VIT_05s0020g01180 AAA domain-containing protein, Vitis vinifera

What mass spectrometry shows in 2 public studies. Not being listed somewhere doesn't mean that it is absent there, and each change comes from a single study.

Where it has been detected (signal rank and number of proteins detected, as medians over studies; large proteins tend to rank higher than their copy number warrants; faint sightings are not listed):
• leaf petiole (Vitis vinifera with Grapevine red blotch virus); no. 1800 of 4000 (1 study)
• leaf petiole; no. 2200 of 3900 (1 study)

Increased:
• post-veraison vs veraison [berry mesocarp of Niagara Rosada grapevine]: quantified only in Post-veraison (n=3)

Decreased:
• veraison vs pre-veraison [berry mesocarp of Niagara Rosada grapevine]: quantified only in Pre-veraison (n=3)
• post-veraison vs pre-veraison [berry mesocarp of Niagara Rosada grapevine]: 2.4-fold (n=3)